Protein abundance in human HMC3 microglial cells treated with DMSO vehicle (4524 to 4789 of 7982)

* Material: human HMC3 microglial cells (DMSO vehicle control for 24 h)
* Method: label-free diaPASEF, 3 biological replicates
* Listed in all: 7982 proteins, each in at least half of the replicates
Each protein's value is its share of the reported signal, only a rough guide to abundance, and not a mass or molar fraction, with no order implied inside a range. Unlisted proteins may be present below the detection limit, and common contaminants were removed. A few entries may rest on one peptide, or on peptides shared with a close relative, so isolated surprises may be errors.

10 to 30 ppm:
* ADAM19
* AGO2
* AJUBA/LIMD1
* AKT1
* ALDH16A1
* ALDH1L2
* AMPD2
* ANAPC16
* ANAPC4
* APBB1/APBB2
* ARHGAP35
* ARHGEF12
* ARHGEF17
* ARPC1A
* ARVCF
* ASXL2
* ATM
* ATP13A3
* BAG4
* BCORL1
* BDH1
* BMAL1
* C18orf21
* C4A/C4B
* C6orf47
* CACTIN
* CCDC112
* CCNT2
* CD302
* CD47
* CDK10
* CDK7
* CENPO
* CERCAM
* CHD1L
* CHMP1B
* CHTF18
* CINP
* CIR1
* CIZ1
* CLDN11
* CLK2
* CLK3
* CLN5
* CLP1
* CMC4
* CMSS1
* CNOT9
* COA6
* COG5
* COX18
* CPT2
* CRLF3
* CWF19L2
* CYP20A1
* DAAM1
* DMD/UTRN
* DNAJC1
* DNMT3A
* DUS2
* EIF2B1
* EIF2B4
* ESCO2
* ETFDH
* ETV6
* FADS1
* FAM241B
* FCHO2
* GALNT11
* GCLM
* GDE1
* GHDC
* GIT1
* GK
* GNG7
* GPALPP1
* GPN1
* GRAMD2B
* GRK6
* GSKIP
* GTF2A1
* GTF2E2
* GULP1
* GYS2
* HDAC3/HDAC1/HDAC2
* HMBOX1
* HOMER1/HOMER2/HOMER3
* HSPG2
* IFRD2
* ING3
* INPPL1
* INSR/IGF1R/INSRR
* INTS5
* INTS6
* IQCC
* IRF2BPL
* IRS1
* ISG15
* ISYNA1
* ITSN2
* KAT6A
* KAT6B/DPF1/DPF3/…
* KAT8
* KDM2B
* KIAA0319L
* KIF1C/KIF1B
* KNL1
* KREMEN2
* LAYN
* LCMT1
* LENG8
* LIMCH1
* LRATD2
* LRCH4
* LYSMD2
* MAN1B1
* MAP1LC3A
* MARK2
* MED19
* MED28
* MELK
* METTL16
* MGMT
* MICALL1
* MID1
* MIPEP
* MIS18A
* MKRN1
* MON2
* MRPL33
* MRPS12
* MT-ND4
* MXRA8
* MYO19
* MYO3B
* NCBP2AS2
* NDUFAF5
* NDUFV3
* NECAP1
* NEDD1
* NMD3
* NMRAL1
* NPAT
* NPR2
* NR1I3
* NRF1
* NSD1
* NSUN5
* OCRL
* ODF2
* OSBPL2
* OSGEP
* OSMR
* PACS1
* PAGR1
* PARD3
* PARD6B
* PBX1/PBX2
* PBX2
* PBX3
* PCCA
* PCF11
* PCID2
* PDCD2L
* PELO
* PHF1
* PHRF1
* PIK3C2A
* PIK3R2
* PIK3R4
* PLXNA3/PLXNA1
* PMVK
* POLD3
* POLE
* POLR1B
* POLR2G
* PPP1R2
* PPP2R5E
* PPP4R3B/PPP4R3A
* PRIM1
* PTDSS1
* PTRH1
* PYCR3
* QSER1
* QTRT2
* RAB12
* RAB43
* RABGEF1
* RAD51
* RELL1
* RETSAT
* RFLNB
* RINT1
* RND3
* RNF113A
* RNF5
* RPS6KA4
* RUFY2/RUFY1
* RXRB
* SARAF
* SCAPER
* SDC2
* SDE2
* SELENON
* SGF29
* SH2D4A
* SH3BP1
* SKIC2
* SKP2
* SLC30A6
* SLC38A2
* SLC5A6
* SLX4
* SNX29
* SPAG7
* SUMF1
* SVIL
* SYNGR1
* TADA3
* TAF1
* TAPT1
* TCF12
* TCHH
* TENT4B
* THG1L
* THUMPD1
* TIPIN
* TJAP1
* TMEM11
* TMEM14C
* TMEM63B
* TOM1L2
* TOR2A
* TRIM41
* TRMT1
* TRMT61A
* TROAP
* TRUB1
* TUBGCP2
* TUSC3
* TXLNG
* UBAP1
* UQCC1
* VGLL3
* VPS13B
* VRK2
* VWA1
* WDR11
* WDR44
* WDR48
* WDR89
* WNK1
* WWTR1
* XPO7
* XPOT
* ZBTB21
* ZBTB38
* ZBTB43
* ZBTB9
* ZFP91
* ZFYVE21
* ZHX1
* ZNF24
* ZNF384
* ZNF451
* ZNF706